OIP5 Protein Mis18-beta, Homo sapiens

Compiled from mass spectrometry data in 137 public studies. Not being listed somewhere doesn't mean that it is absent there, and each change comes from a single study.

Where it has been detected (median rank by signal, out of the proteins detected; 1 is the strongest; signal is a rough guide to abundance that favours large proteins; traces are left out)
* colon cancer cells	no. 1700 of 6100 (1 study)
* HEK293 Flp-In cells	no. 2700 of 8400 (1 study)
* OV81.2 cells	no. 2900 of 7200 (1 study)
* blastocyst	no. 2600 of 5800 (1 study)
* MIA PaCa-2 cells	no. 3200 of 8600 (1 study)
* T-REx-293 cells	no. 3400 of 8900 (1 study)
* SW620 cells	no. 3100 of 7200 (1 study)
* CD4+ T cells	no. 3400 of 7700 (1 study)
* HMC3 cells	no. 4000 of 8200 (1 study)
* 293T cells	no. 3900 of 7600 (1 study)
* 293T cells (Homo sapiens with Severe acute respiratory syndrome coronavirus 2)	no. 3900 of 7600 (1 study)
* induced pluripotent stem cells	no. 4000 of 7900 (9 studies, middle half 3600 to 4500)
* MM.1S cells	no. 3800 of 6900 (2 studies, 2900 to 4700)
* embryonic stem cells	no. 4000 of 7200 (3 studies, 3700 to 5600)
* HaCaT cells	no. 3700 of 5800 (1 study)
* HaCaT cells (Homo sapiens with Human alphaherpesvirus 1)	no. 3700 of 5800 (1 study)
* Huh7 cells (Homo sapiens with Severe acute respiratory syndrome coronavirus 2)	no. 4300 of 7600 (1 study)
* HEK293T cells	no. 4500 of 8300 (8 studies, middle half 3800 to 4700)
* 22Rv1 cells	no. 4200 of 7300 (1 study)
* trophectoderm-like cells	no. 4600 of 8600 (1 study)
* HCT116 cells	no. 4400 of 7800 (5 studies, 3800 to 6200)
* HAP1 cells	no. 4400 of 7600 (5 studies, 3900 to 4700)
* DU145 cells	no. 3900 of 6000 (1 study)
* OV231 cells	no. 4300 of 7200 (1 study)
* K029A cells	no. 4200 of 6300 (1 study)
* U2OS cells	no. 4900 of 8300 (4 studies, 4700 to 5900)
* U937 cells	no. 4300 of 6400 (1 study)
* K562 cells	no. 4300 of 6200 (9 studies, middle half 3200 to 4600)
* U1 cells (Homo sapiens with Human immunodeficiency virus 1)	no. 4400 of 6400 (1 study)
* embryoid bodies	no. 5400 of 9500 (1 study)
* Flp-In 293 cells	no. 4900 of 7700 (1 study)
* iPSC-derived midbrain progenitor cells	no. 4600 of 6700 (1 study)
* OVCAR-3 cells	no. 5300 of 8700 (2 studies, 4200 to 6400)
* Jurkat cells	no. 5100 of 8100 (4 studies, 4100 to 5700)
* HEK293 cells	no. 5000 of 7700 (11 studies, middle half 4300 to 5300)
* H441 cells	no. 4900 of 7600 (1 study)
* neural progenitor cells	no. 4900 of 7500 (2 studies, 4800 to 5000)
* PC-3 cells	no. 5000 of 7700 (2 studies, 4100 to 6000)
* PANC-1 cells	no. 5300 of 8500 (2 studies, 4900 to 5700)
* MEG-01 cells	no. 5000 of 7400 (1 study)
* Huh7 cells	no. 5500 of 8700 (2 studies, 4200 to 6800)
* MDA-MB-231 cells	no. 5800 of 9500 (2 studies, 5600 to 6100)
* MCF7 and T47D cells	no. 5200 of 7400 (1 study)
* lymphoma cell lines	no. 5800 of 9100 (1 study)
* MCF7 cells	no. 5500 of 8100 (2 studies, 4900 to 6200)
* DLD-1 cells	no. 6000 of 9300 (2 studies, 5300 to 6700)
* LP-1 cells	no. 5700 of 8100 (1 study)
* 1321N1 cells	no. 6600 of 11000 (1 study)
* SW480 cells	no. 6000 of 8800 (2 studies, 5800 to 6300)
* iPSC-derived cardiomyocytes	no. 6800 of 11000 (1 study)
* MDA-MB-468 cells	no. 7200 of 11000 (1 study)

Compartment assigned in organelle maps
* cytosol (UniProt gives nucleus and chromosome)	U2OS cells

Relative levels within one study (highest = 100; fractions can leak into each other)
* HCC1954 cells 100, LCC2 cells 71, HCC1937 cells 54, MCF7 cells 54, down to SK-BR-3 cells 38
* CAL-51 cells 100, HCC1143 cells 96, SUM149PT cells 83, BT-20 cells 76, down to HCC1419 cells 43
* HCC1599 cells 100, MDA-MB-468 cells 76, MDA-MB-453 cells 76, MDA-MB-231 cells 58, down to SUM185PE cells 40
* Jurkat cells 100, HEK293T cells 86, CAL-33 cells 40, SK-N-AS cells 21

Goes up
* EBV infection (2 days) vs uninfected — primary B cells isolated from human peripheral blood and cultured — 2.8× (n=3)
* EBV infection (4 days) vs uninfected — primary B cells isolated from human peripheral blood and cultured — 26× (n=3)
* EBV infection (7 days) vs uninfected — primary B cells isolated from human peripheral blood and cultured — 18× (n=3)
* EBV infection (14 days) vs uninfected — primary B cells isolated from human peripheral blood and cultured — 15× (n=3)
* EBV infection (28 days) vs uninfected — primary B cells isolated from human peripheral blood and cultured — 11× (n=3)
* covalent PIN1 inhibitor CL74 vs DMSO — cultured human cells — 1.4× (n=2)
* BRG1 knockout after 8 months vs early time point — human HCT116 colorectal cancer cells — 1.6× (n=2)
* MLN4924 (2 µM, 24 h) vs DMSO — human HEK293T cells — 2.2× (n=3)
* NCGC-6782 (1 µM, 24 h) vs DMSO — human HT-1080 cells — 2× (n=4)
* iPSC 201B7 vs parental dermal fibroblasts — human induced pluripotent stem cells 201B7 vs human dermal fibroblasts HDF1388 in culture — quantified only in iPSC (n=3)
* squamous cell carcinoma vs adenocarcinoma — early-stage non-small cell lung cancer tumours — 2× (n=32)
* large cell neuroendocrine carcinoma vs adenocarcinoma — early-stage non-small cell lung cancer tumours — 2.4× (n=10)
* MZ1-resistant vs parental — human SUM159 breast cancer cells — quantified only in MZ1-resistant (n=4)
* temozolomide for 21 days vs untreated — human U251 glioblastoma cells under continuous temozolomide treatment — 1.6× (n=5)

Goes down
* vemurafenib (24 h) vs untreated — human A375 melanoma cells — quantified only in untreated (n=3)
* riboflavin-deficient vs 1 µM riboflavin medium, 144 h — human A375 melanoma cells — quantified only in riboflavin 144 h (n=5)
* gefitinib (48 h) vs untreated, both with control siRNA — human A431 epidermoid carcinoma cells — 1.8× (n=3)
* gefitinib (48 h) vs untreated, both with BCL6 siRNA — human A431 epidermoid carcinoma cells — 1.5× (n=3)
* influenza A virus infection (18 h) vs mock — human A549 cells — 2.6× (n=3)
* wild-type IFN-beta 10x vs mock — human A549 lung epithelial cells carrying an ISG15-promoter Renilla reporter (AIR cells) — 1.5× (n=3)
* IFN-beta deltaS13 10x vs mock — human A549 lung epithelial cells carrying an ISG15-promoter Renilla reporter (AIR cells) — 1.8× (n=3)
* doxycycline-induced EWSR1-FLI1 knockdown vs untreated — human A673 Ewing sarcoma cells with doxycycline-inducible EWSR1-FLI1 shRNA — 3.3× (n=3)
* doxycycline-induced EWSR1-ERG knockdown vs untreated — human CHLA-25 Ewing sarcoma cells with doxycycline-inducible EWSR1-ERG shRNA — 1.8× (n=3)
* cortical organoids (IDMA medium) vs undifferentiated iPSCs — 10-week cortical organoids differentiated from human induced pluripotent stem cells vs human induced pluripotent stem cells (UCLiOO017-A-1 line) — quantified only in iPSC (n=3)
* Torin vs DMSO — cultured human cells (FamC set) — 1.3× (n=4)
* 14 days of differentiation (PBS) vs undifferentiated — human neural stem cells differentiated in culture for 14 days vs human neural stem cells in culture — 1.7× (n=3)
* embryoid bodies vs iPSCs — embryoid bodies differentiated from human hi12 iPSCs vs human hi12 induced pluripotent stem cells — 1.3× (n=3)
* embryoid body differentiation vs undifferentiated stem cells — embryoid bodies differentiated from human H9 embryonic stem cells vs human H9 embryonic stem cells — 1.5× (n=3)
* embryoid body differentiation vs undifferentiated stem cells — embryoid bodies differentiated from human HS980 embryonic stem cells vs human HS980 embryonic stem cells — 1.8× (n=3)
* orthochromatic stage vs polychromatophilic stage — FACS-sorted erythroid cells from in vitro differentiation of human CD34+ hematopoietic stem and progenitor cells — 2.5× (n=4)
* doxycycline-induced EWSR1-FLI1 knockdown vs untreated — human EW-1 Ewing sarcoma cells with doxycycline-inducible EWSR1-FLI1 shRNA — 2.5× (n=3)
* 5 µM FRB56 vs untreated — patient-derived GNS166 glioma stem cells cultured as adherent neural stem cell cultures — quantified only in Control (n=4)
* gefitinib-resistant HCC827/GR vs parental HCC827 — human HCC827 lung adenocarcinoma cells — quantified only in HCC827 parental (n=3)
* BI03058451 (1 µM, 24 h) vs DMSO — human HEK293 cells — 1.9× (n=3)
* cycloheximide (100 µg/ml, 24 h) vs DMSO — human HEK293 cells — 1.8× (n=3)
* CC-885 (1 µM, 24 h) vs DMSO — human HEK293 cells — 1.7× (n=3)
* narciclasine (24 h) vs DMSO — human HMC3 microglial cells — 1.5× (n=3)
* PHD2 and GSTP1 double knockout vs control — human HT29 colorectal cancer cells — 2.9× (n=3)
* 10 mM FAC with copper vs untreated — human Huh7 hepatoma cells — 1.7× (n=4)
* replicative senescent vs proliferative — total lysate of human IMR90 lung fibroblasts — quantified only in Proliferative (n=4)
* DMAG-17 (3 days) vs untreated — proliferative early-passage human IMR90 lung fibroblasts — 1.9× (n=3)
* serum starvation (0.01% FBS, 1 day) vs complete medium — proliferative early-passage human IMR90 lung fibroblasts — quantified only in untreated (n=3)
* replicative senescence vs proliferative — human IMR90 lung fibroblasts — 1.5× (n=4)
* Ngn2-induced neurons (18 days) vs hiPSCs — human hiPSC-derived Ngn2-induced neurons vs human hiPSCs — 4× (n=2)
* day 4 vs day 0 of neuronal differentiation — H9 human embryonic stem cells differentiating into induced neurons by NGN2 induction — 2× (n=2)
* day 6 vs day 0 of neuronal differentiation — H9 human embryonic stem cells differentiating into induced neurons by NGN2 induction — 1.9× (n=2)
* day 8 vs day 0 of neuronal differentiation — H9 human embryonic stem cells differentiating into induced neurons by NGN2 induction — 4× (n=2)
* day 10 vs day 0 of neuronal differentiation — H9 human embryonic stem cells differentiating into induced neurons by NGN2 induction — 5.5× (n=2)
* day 12 vs day 0 of neuronal differentiation — H9 human embryonic stem cells differentiating into induced neurons by NGN2 induction — 3.4× (n=2)
* day 7 of neuronal induction vs undifferentiated iPSCs — human iPSC-derived cells carrying doxycycline-inducible NGN2, cultured feeder-free — quantified only in iPSC (n=3)
* day 14 of neuronal induction vs undifferentiated iPSCs — human iPSC-derived cells carrying doxycycline-inducible NGN2, cultured feeder-free — quantified only in iPSC (n=3)
* iPSC-derived endothelial cells (day 21) vs undifferentiated iPSCs — human iPSC-derived endothelial cells vs human induced pluripotent stem cells — quantified only in iPSC (n=3)
* day 17 of differentiation vs day 0 — human induced pluripotent stem cells differentiated into keratinocytes in culture — 8.2× (n=5)
* day 3 of neuronal differentiation vs undifferentiated iPSCs — human KOLF2.1J iPSCs differentiated into neurons in culture — 1.9× (n=5)
* day 7 of neuronal differentiation vs undifferentiated iPSCs — human KOLF2.1J iPSCs differentiated into neurons in culture — quantified only in day 0 (n=5)
* day 10 of neuronal differentiation vs undifferentiated iPSCs — human KOLF2.1J iPSCs differentiated into neurons in culture — quantified only in day 0 (n=5)
* day 14 of neuronal differentiation vs undifferentiated iPSCs — human KOLF2.1J iPSCs differentiated into neurons in culture — quantified only in day 0 (n=5); this study has 2 more such comparisons
* day 3 vs day 0 of doxycycline-induced NGN3 differentiation — human NGN3-inducible iPSC-derived neurons (NGN3m line) differentiated in culture — quantified only in Day 0 (n=3)
* day 5 vs day 0 of doxycycline-induced NGN3 differentiation — human NGN3-inducible iPSC-derived neurons (NGN3m line) differentiated in culture — quantified only in Day 0 (n=3)
* day 7 of differentiation vs day 0 iPSCs — human Ff-I01 iPSCs differentiated into hepatocyte-like cells in 2D culture — 3.4× (n=3)
* day 9 of differentiation vs day 0 iPSCs — human Ff-I01 iPSCs differentiated into hepatocyte-like cells in 2D culture — 3.4× (n=3)
* day 11 of differentiation vs day 0 iPSCs — human Ff-I01 iPSCs differentiated into hepatocyte-like cells in 2D culture — 8.9× (n=3)
* day 13 of differentiation vs day 0 iPSCs — human Ff-I01 iPSCs differentiated into hepatocyte-like cells in 2D culture — 35× (n=3); this study has 2 more such comparisons
* pitavastatin (24 h) vs DMSO, in LacZ-expressing cells — chronically BRAF-inhibitor adapted human K029A melanoma cells — 1.6× (n=3)
* long-term estrogen-deprived (LTED) vs parental, both serum-starved and unstimulated — human MCF7 breast cancer cells — 2.5× (n=3)
* tamoxifen-resistant (TAMR) vs parental, both serum-starved and unstimulated — human MCF7 breast cancer cells — 1.8× (n=3)
* WEHI-092 (10 µM, 24 h) vs DMSO — human MDA-MB-231 breast cancer cells — 1.7× (n=5)
* WEHI-092 (6 h) vs DMSO — human MDA-MB-231 breast cancer cells — 1.9× (n=5)
* WEHI-092 (24 h) vs DMSO — human MDA-MB-231 breast cancer cells — 1.7× (n=5)
* radioresistant vs parental (radiosensitive) — human MDA-MB-231 triple-negative breast cancer cells — quantified only in parental (n=3)
* JPH203 vs untreated — human MIA PaCa-2 pancreatic cancer cells — 1.6× (n=3)
* palbociclib (24 h) vs DMSO — human MM.1S multiple myeloma cells — 1.7× (n=2)
* YKL-06-102 (24 h) vs DMSO — human MM.1S multiple myeloma cells — 1.5× (n=2)
* E14 (1 µM, 18 h) vs DMSO — human MM.1S multiple myeloma cells — 2.5× (n=4)
* IFN-γ (48 h) vs no IFN-γ, both with negative control siRNA — human NCI-H1944 lung adenocarcinoma cells — 1.4× (n=3)
* IFN-γ (24 h) vs no IFN-γ, both with PTP4A1 siRNA — human NCI-H1944 lung adenocarcinoma cells — 1.4× (n=3)
* IFN-γ (48 h) vs no IFN-γ, both with PTP4A1 siRNA — human NCI-H1944 lung adenocarcinoma cells — 1.6× (n=3)
* ONECUT2 induction with doxycycline vs uninduced — human NCI-H510 small cell lung cancer cells with doxycycline-inducible ONECUT2 — 1.8× (n=4)
* RMC-7977 (24 h) vs DMSO — human PANC-1 pancreatic cancer cells — 1.6× (n=3)
* RMC-7977 (168 h) vs DMSO — human PANC-1 pancreatic cancer cells — 3.4× (n=3)
* 5 uM brequinar (7 days) vs DMSO — human PaTu-8902 pancreatic cancer cells — 1.6× (n=3)
* compound T (48 h) vs DMSO — human PC3 cells — 5.6× (n=3)
* doxycycline-induced EWSR1-FLI1 knockdown vs untreated — human POE Ewing sarcoma cells with doxycycline-inducible EWSR1-FLI1 shRNA — 1.6× (n=3)
* doxycycline-induced EWSR1-FLI1 knockdown vs untreated — human SK-ES-1 Ewing sarcoma cells with doxycycline-inducible EWSR1-FLI1 shRNA — 3.4× (n=3)
* CDS2 knockout vs control sgRNA — human SK-MEL-2 melanoma cells — 1.5× (n=4)
* hypoxia vs normoxia, both at pH 6.4 — human SW1222 colorectal cancer cells — 3.3× (n=3)
* acidic pH 6.4 vs pH 7.4, both in hypoxia — human SW1222 colorectal cancer cells — 3.7× (n=3)
* SW620 vs SW480 cells — human SW620 colorectal adenocarcinoma cells vs human SW480 colorectal adenocarcinoma cells — 1.6× (n=3)
* 2% DMSO vs N2B27 medium without DMSO — human naive pluripotent stem cells differentiated in 2D culture toward trophectoderm — 1.6×
* Nutlin-3a (24 h) vs DMSO, in parental cells — human U2OS osteosarcoma cells — 2.7× (n=10)
* Nutlin-3a (24 h) vs DMSO, in RFX7 knock-out cells — human U2OS osteosarcoma cells — 2.3× (n=10)

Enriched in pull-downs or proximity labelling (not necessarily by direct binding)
* RAF1 catalytic domain-TurboID vs GFP-TurboID, both in full medium — streptavidin pull-downs of biotinylated proteins from human cells with doxycycline-inducible TurboID fusions — 2× (n=3)
* PLK1-3HA pull-down vs control pull-down — anti-HA pull-downs from human cultured cells arrested in mitosis with nocodazole and treated with BI-2536 — 5.1× (n=6)
* Strep-TDP-43 pull-down vs untagged TDP-43 control — Strep-Tactin pull-downs from TDP-43 knockout human HEK293 cells expressing wild-type TDP-43 — 3× (n=3)
* EGFP-MAST1 truncation mast168 pull-down vs EGFP alone — GFP-Trap pull-downs from human HEK293 cells overexpressing EGFP-tagged constructs — 9× (n=3)
* HA-miniTurboID-DPP9 S730A pull-down vs cells without bait, both with thapsigargin — streptavidin pull-downs of biotinylated proteins from human HEK293 DPP9 knockout Flp-In T-REx cells — quantified only in mTB-DPP9 S730A bait (n=2)
* HDAC1-BirA* pull-down vs BirA*-NLS — streptavidin pull-downs from human HEK293T cells transiently expressing BirA* fusion proteins — 2.4× (n=3)
* anti-ER pull-down vs rabbit IgG, both DMSO-treated — RIME pull-downs from human MCF7 cells — quantified only in ER DMSO (n=4)

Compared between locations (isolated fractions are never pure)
* HUVECs vs iPSCs — Homo sapiens — quantified only in iPSC (n=3)

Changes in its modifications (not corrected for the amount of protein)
* S225 phosphorylation (O43482): 30 min anti-IgM stimulation vs unstimulated, both with DMSO solvent — human BL-2 Burkitt lymphoma cells — 1.4× higher (n=2)
* S225 phosphorylation (O43482): USP7 inhibitor (2 h) vs untreated — human retinal pigment epithelial cells — 1.6× lower (n=3)
* S225 phosphorylation (O43482): USP7 inhibitor (4 h) vs untreated — human retinal pigment epithelial cells — 1.5× lower (n=2)
* S225 phosphorylation (O43482): 4 days vs 0 min of differentiation — human pluripotent stem cells differentiating into cerebral organoids — 1.5× lower (n=4)
* S225 phosphorylation (O43482): 8 days vs 0 min of differentiation — human pluripotent stem cells differentiating into cerebral organoids — 1.7× lower (n=4)
* S48 phosphorylation (O43482): MRTX1257 (72 h) vs DMSO — human NCI-H358 lung cancer cells — 1.6× lower (n=4)
* T14 phosphorylation (O43482): 10% serum (10 min) vs untreated — human cardiac myocytes (HCM) in culture — 4.6× lower (n=4)
* T14 phosphorylation (O43482): LB-100 (4 µM, 12 h) vs untreated — human SW-480 colorectal adenocarcinoma cells — 2.8× lower (n=4)
* T221 phosphorylation (O43482): 8 days vs 0 min of differentiation — human pluripotent stem cells differentiating into cerebral organoids — 1.5× lower (n=4)